# Integrin beta-5 (Itgb5), Mus musculus

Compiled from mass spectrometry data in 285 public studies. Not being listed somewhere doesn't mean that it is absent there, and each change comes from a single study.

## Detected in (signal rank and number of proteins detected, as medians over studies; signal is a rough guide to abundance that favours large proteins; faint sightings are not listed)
  forearm bone: rank 120 of 6400 (1 study)
  pelvis: rank 130 of 6100 (1 study)
  femur: rank 140 of 6200 (1 study)
  calvaria: rank 190 of 4600 (1 study)
  middle cerebral artery: rank 120 of 1100 (1 study)
  podocytes: rank 270 of 5500 (2 studies, 120 to 420)
  small mesenteric artery: rank 150 of 1100 (1 study)
  gonadal white adipocytes: rank 540 of 7600 (1 study)
  Hoxb8-derived macrophages: rank 450 of 4300 (1 study)
  fibroblasts: rank 690 of 7900 (1 study)
  aortic root: rank 400 of 2400 (1 study)
  peritoneal macrophages: rank 730 of 6800 (1 study)
  cultured microglia: rank 750 of 7000 (1 study)
  thoracic aorta: rank 820 of 7900 (1 study)
  glomeruli: rank 910 of 9700 (1 study)
  alveolar macrophages: rank 590 of 4000 (1 study)
  lung fibroblasts: rank 830 of 7100 (1 study)
  bone marrow-derived dendritic cells: rank 570 of 3200 (1 study)
  cecal submucosal edema: rank 490 of 2100 (1 study)
  preosteoclasts: rank 840 of 5600 (1 study)
  microglia: rank 920 of 6000 (9 studies, middle half 500 to 1100)
  superior mesenteric artery: rank 600 of 2400 (1 study)
  liver-recruited macrophages: rank 850 of 4600 (1 study)
  back skin dermis: rank 610 of 1900 (1 study)
  aorta: rank 870 of 3600 (5 studies, 820 to 1500)
  kidney glomerulus: rank 1400 of 8800 (1 study)
  splenic red pulp macrophages: rank 1200 of 6400 (1 study)
  glomerulus: rank 1000 of 4200 (5 studies, 770 to 2400)
  macrophages: rank 1200 of 5500 (2 studies, 310 to 2000)
  pulmonary artery smooth muscle cells: rank 780 of 2200 (1 study)
  cortex: rank 1500 of 6700 (1 study)
  lymph node fibroblastic reticular cells: rank 960 of 2800 (1 study)
  cortical astrocytes: rank 1500 of 6500 (1 study)
  pericytes: rank 1300 of 5000 (1 study)
  gonadal white adipose tissue: rank 610 of 1000 (1 study)
  peritoneal exudate cells: rank 1400 of 4700 (1 study)
  aortic arch: rank 940 of 1900 (2 studies, 520 to 1400)
  EpH4 cells: rank 900 of 1800 (1 study)
  ear dermis: rank 960 of 2000 (1 study)
  nucleus pulposus: rank 1400 of 4300 (1 study)
  C2C12 myotubes: rank 1400 of 3600 (3 studies, 1200 to 2000)
  ovary: rank 1900 of 6900 (2 studies, 1400 to 2500)
  tenocytes: rank 1800 of 6200 (1 study)
  dorsal root ganglion macrophages: rank 1100 of 1900 (1 study)
  calvarial osteoblasts: rank 1700 of 4800 (1 study)
  astrocytes: rank 2100 of 6800 (2 studies, 1200 to 2900)
  cortico-hippocampal neurons: rank 1600 of 3800 (1 study)
  jejunum: rank 2300 of 7600 (2 studies, 1400 to 3200)
  embryo head: rank 2200 of 7400 (1 study)
  spinal cord macrophages: rank 2400 of 8400 (1 study)
  Y1 cells: rank 1500 of 3400 (1 study)
  mesangial cells: rank 1700 of 3500 (1 study)
  epididymal white adipose tissue: rank 2400 of 6700 (2 studies, 1900 to 2800)
  bone marrow-derived macrophages: rank 2300 of 6100 (9 studies, middle half 1600 to 2500)
  cardiac outflow tract: rank 2300 of 6200 (1 study)
  hippocampal neurons: rank 2500 of 7300 (2 studies)
  J774A.1 cells: rank 2300 of 5900 (1 study)
  stomach: rank 2700 of 7700 (3 studies, 2600 to 4900)
  skin fibroblasts: rank 2200 of 5400 (1 study)
  hepatoma cells: rank 2800 of 8600 (1 study)
  C2C12 cells: rank 2600 of 7200 (1 study)
  lung: rank 2500 of 6300 (15 studies, middle half 2200 to 2800)
  forepaw: rank 1900 of 3500 (1 study)
  anterior presomitic mesoderm: rank 2800 of 7500 (1 study)
  granulosa cells: rank 1800 of 3200 (1 study)
  somites: rank 2800 of 7500 (1 study)
  LM3 cells: rank 2400 of 5800 (1 study)
  diaphragm: rank 2500 of 6100 (1 study)
  intestine: rank 2800 of 7600 (3 studies, 2800 to 4900)
  E0771 cells: rank 2500 of 6000 (1 study)
  embryonic fibroblasts: rank 2600 of 6400 (20 studies, middle half 1600 to 3400)
  brain endothelial cells: rank 2300 of 4900 (4 studies, 1500 to 2700)
  small intestine: rank 2800 of 6900 (1 study)
  fetal liver HSPCs: rank 2100 of 3800 (1 study)
  MH22a cells: rank 2700 of 6300 (1 study)
  subcutaneous white adipose tissue: rank 2800 of 6900 (2 studies, 2100 to 3500)
  lens: rank 1900 of 3200 (1 study)
  full-grown oocytes: rank 2000 of 3400 (1 study)
  forebrain: rank 3100 of 7600 (1 study)
  pancreatic ductal adenocarcinoma xenograft (Homo sapiens with Mus musculus): rank 1900 of 2800 (1 study)
  inhibitory forebrain neurons: rank 2200 of 3800 (1 study)
  heart: rank 2700 of 5700 (8 studies, middle half 2200 to 3500)
  posterior presomitic mesoderm: rank 3100 of 7400 (1 study)
  NIH-3T3 cells: rank 2600 of 5300 (2 studies, 2600 to 2700)
  thymus: rank 2200 of 3500 (1 study)
  soleus muscle: rank 2500 of 4800 (1 study)
  pancreatic islets: rank 3100 of 7000 (2 studies, 2500 to 3700)
  visceral adipose tissue: rank 3500 of 8700 (1 study)
  N9 microglia: rank 3000 of 6300 (1 study)
  KP-1 cells: rank 2300 of 3600 (1 study)
  cortical GFP-negative cells: rank 2600 of 4700 (1 study)
  immortalized bone marrow-derived macrophages: rank 2800 of 5700 (2 studies, 2300 to 3300)
  CD4+ T cells: rank 2800 of 5600 (3 studies, 740 to 3000)
  tendon: rank 2300 of 3600 (1 study)
  hepatocytes: rank 3200 of 6600 (3 studies, 1900 to 5200)
  colon: rank 3500 of 8200 (4 studies, 3100 to 5200)
  oocytes: rank 2300 of 3600 (2 studies, 2300 to 2400)
  mIMCD-3 cells: rank 2800 of 5100 (2 studies, 2500 to 3000)
  CLU177 cells: rank 2500 of 4100 (1 study)
  glomerular endothelial cells: rank 2500 of 4000 (1 study)
  late 2-cell embryo: rank 2800 of 5200 (2 studies, 2300 to 3400)
  retina: rank 3400 of 7500 (2 studies, 3200 to 3700)
  sciatic nerve: rank 3300 of 7000 (3 studies, 3000 to 4000)
  right atrium: rank 3000 of 5500 (2 studies, 2800 to 3200)
  circle of Willis: rank 2500 of 4000 (1 study)
  NSC-34 cells: rank 3200 of 6300 (1 study)
  left ventricle: rank 2800 of 4800 (3 studies, 2100 to 3400)
  subcutaneous adipose tissue: rank 3800 of 8700 (1 study)
  cerebellum: rank 3200 of 6000 (4 studies, 1900 to 3900)
  right ventricle: rank 3000 of 4900 (3 studies, 2100 to 3300)
  left atrium: rank 3100 of 5300 (2 studies)
  kidney: rank 3300 of 6000 (13 studies, middle half 2600 to 3900)
  iKras PDAC cells: rank 3100 of 5100 (1 study)
  paw skin: rank 3600 of 6900 (2 studies, 3500 to 3700)
  BV-2 cells: rank 3900 of 8100 (1 study)
  LLC cells: rank 3200 of 5500 (1 study)
  RAW264.7 cells: rank 3500 of 6200 (1 study)
  lung tumor: rank 3300 of 5500 (1 study)
  cortical cultures: rank 2900 of 4200 (1 study)
  MII oocytes: rank 3200 of 5200 (2 studies, 2900 to 3500)
  ML-1 cells: rank 3700 of 7100 (1 study)
  dorsal root ganglion: rank 3900 of 7600 (2 studies, 2200 to 5500)
  IMG microglial cells: rank 4000 of 7700 (2 studies, 3900 to 4000)
  cerebral cortex: rank 3800 of 7200 (3 studies, 2400 to 4700)
  spleen: rank 3800 of 7000 (8 studies, middle half 3500 to 4300)
  cardiomyocytes: rank 3400 of 5500 (1 study)
  testis: rank 3900 of 7200 (5 studies, 2500 to 6000)
  immortalized macrophages: rank 3200 of 4900 (1 study)
  hippocampus: rank 3800 of 6800 (8 studies, middle half 3300 to 4400)
  liver: rank 3700 of 6400 (23 studies, middle half 3000 to 4300)
  lung adenocarcinoma cells: rank 3500 of 5500 (1 study)
  brain: rank 4100 of 7600 (9 studies, middle half 3600 to 5000)
  peritoneal mast cells: rank 3200 of 4700 (1 study)
  γδT17 cells: rank 3700 of 6100 (1 study)
  thalamus: rank 4500 of 8800 (1 study)
  MIN6 cells: rank 3700 of 5600 (2 studies, 1900 to 5400)
  brown adipose tissue: rank 3800 of 6000 (4 studies, 2700 to 4200)
  cortical neurons: rank 4300 of 7700 (2 studies, 3100 to 5600)
  B16 cells: rank 3700 of 5600 (1 study)
  pancreatic cancer cells: rank 4200 of 7100 (1 study)
  gonadal adipose tissue: rank 4100 of 6400 (1 study)
  bone marrow inflammatory monocytes: rank 4300 of 6700 (1 study)
  colon epithelial cells: rank 4700 of 7300 (2 studies, 4600 to 4700)
  hematopoietic progenitor cells: rank 4500 of 6600 (1 study)
  kidney tubules: rank 4600 of 6600 (1 study)
  striatum: rank 5100 of 7700 (2 studies, 4500 to 5700)
  primary neurons: rank 5600 of 9200 (1 study)
  blood progenitor cells: rank 5600 of 8300 (1 study)

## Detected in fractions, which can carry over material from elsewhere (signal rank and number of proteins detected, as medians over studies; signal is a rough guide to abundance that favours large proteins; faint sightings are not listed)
  induced regulatory T cells, cell surface: rank 55 of 2400 (1 study)
  bone marrow-derived macrophages, phagosomes: rank 55 of 2100 (1 study)
  MC3T3-E1 cells, matrix vesicles: rank 76 of 1600 (1 study)
  embryonic stem cells, cell surface: rank 110 of 1000 (1 study)
  RAW264.7 cells, exosomes: rank 100 of 790 (1 study)
  M1 myeloid leukemia cells, cell surface: rank 160 of 990 (1 study)
  embryonic fibroblasts, cell surface: rank 120 of 570 (1 study)
  pancreatic cancer cells, cell surface: rank 150 of 590 (1 study)
  lung, extracellular vesicles: rank 420 of 2600 (1 study)
  primary myoblasts, cytoplasm: rank 750 of 3800 (1 study)
  mesothelial cells, membranes: rank 1100 of 6000 (1 study)
  T-cell blasts, T-cell immunological synaptosomes: rank 840 of 3300 (1 study)
  gonadal white adipocytes, culture medium: rank 1500 of 6900 (1 study)
  brain microvessels, microvascular fragments: rank 2300 of 9100 (1 study)

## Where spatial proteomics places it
  plasma membrane: kidney, liver, E14TG2a cells

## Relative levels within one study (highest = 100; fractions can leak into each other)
  podocytes 100, mesangial cells 13, glomerular endothelial cells 5
  cultured microglia 100, microglia 44, BV-2 cells 4
  cerebellum 100, septum 51, tectum 41, striatum 35, down to frontal cortex 27
  fractions of 4T1 cells: small extracellular vesicles 100, 2800 g pellet 70, motile vesicles 35, large extracellular vesicles 35, down to blebbisomes 13

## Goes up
  secreted proteins in concentrated culture supernatant of mouse 9091 pancreatic cancer cells | trametinib plus nintedanib (3 days) vs untreated | quantified only in 9091 day 3 (n=3)
  secreted proteins in concentrated culture supernatant of mouse 9091 pancreatic cancer cells | trametinib plus nintedanib (7 days) vs untreated | quantified only in 9091 day 7 (n=3)
  whole aorta of Srf-floxed mice treated with tamoxifen | smooth muscle Srf knockout vs Cre-negative control | 1.5x (n=6)
  interscapular brown adipose tissue of mice | high-fat diet vs normal chow diet | 1.5x (n=4)
  C2C12 mouse myoblast cells | Zbed6 knockout vs wild type | 2x
  corpus callosum of mice | lysolecithin lesion at 7 dpi vs no injection | 4.7x (n=4)
  corpus callosum of mice | lysolecithin lesion at 14 dpi vs no injection | 4.2x (n=5)
  mouse embryonic fibroblasts and early iPSC colonies during reprogramming with Yamanaka factors | CYLD-deficient vs wild-type, day 3 of reprogramming | 1.6x (n=3)
  mouse CCE embryonic stem cells | Lsd1 knockout vs wild type | 2.1x (n=4)
  epididymal visceral white adipose tissue of mice | 4 weeks high-fat diet then 4 weeks chow vs 8 weeks regular chow | 2.3x (n=5)
  mouse EPP2 pancreatic cancer cells with doxycycline-induced Cas9 | 50 nM rapamycin (40 h) vs DMSO in Elp3 knockout cells | 1.5x (n=5)
  heart tissue of mice | heterozygous Chchd10 mutant knock-in vs wild type | 1.6x (n=4)
  hearts of mice | AAV wild-type Rbm20 vs PBS, in wild-type mice | 1.4x (n=4)
  inguinal white adipose tissue of adult male C57BL/6J mice | high-fat diet-induced obesity vs chow-fed control | 1.5x (n=5)
  extracted fraction of kidneys from mice | Pkd1nl/nl vs wild type | 5.1x (n=4)
  liver of male C57BL/6 mice | CCl4 vs olive oil control | 1.8x (n=3)
  lung tissue of mice | bleomycin vs saline, in Vcan heterozygous mice | 2.8x (n=3)
  cell-surface proteins captured from mouse M1 myeloid leukemia cells | MARCH1 overexpression vs control vector | 1.6x (n=5)
  matrix vesicles isolated from extracellular matrix of MC3T3-E1 mouse osteoblast cultures | day 21 vs day 7 of osteogenic differentiation | 1.7x (n=3)
  mouse MH22a hepatoma cells | tirapazamine-resistant subline (kept in 5 µM tirapazamine) vs parental line | 1.7x (n=3)
  oocytes isolated from mouse ovaries | postnatal day 10 vs day 5 | quantified only in P10 (n=6)
  oocytes isolated from mouse ovaries | postnatal day 15 vs day 10 | 4.2x (n=6)
  sorted male germ cells from mouse testis | early pachytene vs zygotene spermatocytes | 2.7x (n=3)

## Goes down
  membrane fraction of bone marrow cells from INR leukemic mice co-cultured with bone marrow endothelial cells | Compound 27 Elovl1 inhibitor (7 days) vs vehicle | 1.5x (n=3)
  bone marrow-derived macrophages differentiated in vitro with M-CSF from C57BL/6J mice | LPS (10 ng/ml, 24 h) vs untreated | 2.4x (n=4)
  mouse CCE embryonic stem cells | wild-type LSD1 rescue vs Lsd1 knockout | 2.1x (n=4)
  mouse CCE embryonic stem cells | catalytic-mutant LSD1 (A540E/K662A) rescue vs Lsd1 knockout | 2x (n=4)
  mouse Hepa1-6 hepatoma cells | 6-AN/Cys@ZIF-8 (24 h) vs untreated | 1.5x (n=4)
  immortalized adult-derived mouse microglial (IMG) cells | LPS (24 h) vs untreated, in wild type cells | 2.2x (n=3)
  immortalized adult-derived mouse microglial (IMG) cells | LPS (24 h) vs untreated, in Kdm5b knockout cells | 2.5x (n=3)
  immortalized mouse macrophages (wild type) | LPS (6 h) vs untreated | 1.8x (n=3)
  immortalized mouse macrophages (wild type) | LPS (24 h) vs untreated | 2.9x (n=3)
  immortalized mouse macrophages with CRISPR MARCKS knockout | LPS (24 h) vs untreated, in MARCKS knockout cells | 2.1x (n=3)
  extracellular vesicles from J774 mouse macrophage cultures | Coxiella burnetii infection vs uninfected | 2.4x
  Slc33a1 knockout KPK mouse lung cancer cells | Slc33a1 knockout with empty vector vs Slc33a1 cDNA add-back | 1.5x (n=3)
  liver of male C57BL/6 mice | NPLC0393 vs no NPLC0393, both with CCl4 | 1.7x (n=3)
  liver of C57BL/6J mice | 4 weeks vs 1 week of age | 1.7x (n=10)
  mouse MBEC4 brain microvascular endothelial cells | low arginine vs normal arginine medium, both with DMSO | 1.8x (n=3)
  mouse MBEC4 brain microvascular endothelial cells | low arginine vs normal arginine medium, both with GCN2iB | 1.9x (n=3)
  SILAC heavy-labelled mouse MIN6 insulinoma cells | obese-mouse adipocyte EVs (ultracentrifugation) vs vehicle | 1.6x (n=4)
  oocyte-like cells (mini-oocytes) induced in culture from mouse embryonic stem cells vs fully grown oocytes collected from ovaries of mice | 4F mini-oocytes (day 21) vs in vivo fully grown oocytes | quantified only in In vivo oocytes (n=3)
  oocyte-like cells (mini-oocytes) induced in culture from mouse embryonic stem cells vs fully grown oocytes collected from ovaries of mice | 8F mini-oocytes (day 21) vs in vivo fully grown oocytes | quantified only in In vivo oocytes (n=3)
  preosteoclasts derived from mouse bone marrow cells cultured with M-CSF | RANKL vs no RANKL, both with M-CSF and arginine | 1.6x (n=4)

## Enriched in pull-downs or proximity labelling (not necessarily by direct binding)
  anti-FLAG pull-downs from Atg7 knockout mouse embryonic fibroblasts | ATG7(1) pull-down vs empty vector pull-down | 2.5x (n=3)
  primary hippocampal neurons from wild-type neonatal mice cultured to DIV12, biotinylated by antibody-guided proximity labeling | anti-IgLON5 antibody-induced IgLON5 cluster proximity labeling vs control IgG labeling | 4.4x (n=4)
  anti-BMAL1, anti-CLOCK and control IgG chromatin pull-downs from crosslinked nuclear extracts of kidney of adult C57BL/6N mice | BMAL1 pull-down vs control IgG | quantified only in Kidney BMAL1 (n=4)
  anti-BMAL1, anti-CLOCK and control IgG chromatin pull-downs from crosslinked nuclear extracts of lung of adult C57BL/6N mice | BMAL1 pull-down vs control IgG | quantified only in Lung BMAL1 (n=4)

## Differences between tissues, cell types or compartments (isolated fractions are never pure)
  extracellular vesicles from mouse 4T1 breast cancer cells | MoVes vs small EVs | 2.4x lower (n=3)
  Mus musculus | brain capillary fraction vs whole brain lysate | 2.3x higher (n=4)
  Mus musculus | isolated brain endothelial cells vs full brain tissue | 3.5x higher (n=4)
  Mus musculus | cerebellum vs frontal cortex | 3.5x higher (n=8)
  Mus musculus | kidney vs brain | 1.6x higher (n=2)
  Mus musculus nuclear extract | kidney vs liver, ZT4 | 1.8x higher (n=3)
  Mus musculus nuclear extract | lung vs liver, ZT7 | 4.9x higher (n=3)
  Mus musculus nuclear extract | lung vs liver, ZT10 | 4.2x higher (n=3)
  Mus musculus | mesangial cells vs endothelial cells | 1.9x higher (n=5)
  Mus musculus | podocytes vs endothelial cells | 16x higher (n=5)
  Mus musculus T-cell blasts | TIS vs parental cell lysate | 13x higher (n=3)
  Mus musculus T-cell blasts | exosomes vs parental cell lysate | 9.6x higher (n=3)
  Mus musculus T-cell blasts | TIS vs parental cell lysate | 35x higher (n=3)

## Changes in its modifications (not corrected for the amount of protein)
  S770 phosphorylation (O70309): mouse NMuMG mammary epithelial cells stably expressing the indicated construct | Fgfr2 lacking exon 18 overexpression vs GFP | quantified only in Fgfr2-dE18 (n=4)